## Danio rerio cfb (C3/C5 convertase) [F1QFC2]

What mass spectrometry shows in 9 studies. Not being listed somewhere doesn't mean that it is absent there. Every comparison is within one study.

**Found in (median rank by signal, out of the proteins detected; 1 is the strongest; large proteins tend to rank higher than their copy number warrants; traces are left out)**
sperm: #400 of 4700 (1 study)
atrium: #500 of 5300 (1 study)
ventricle: #680 of 5000 (1 study)
eye: #730 of 2700 (1 study)
heart: #510 of 1200 (1 study)
heart atrium: #430 of 830 (1 study)
embryo: #1800 of 3800 (1 study)
larval trunk: #2600 of 6800 (1 study)
liver: #2600 of 5200 (1 study)

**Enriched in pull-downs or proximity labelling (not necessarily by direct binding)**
AHA-labeled (4 mM, 48 h) vs unlabeled control [BONCAT (DBCO-agarose click) pull-downs from whole zebrafish larvae]: quantified only in AHA 48 h (n=3)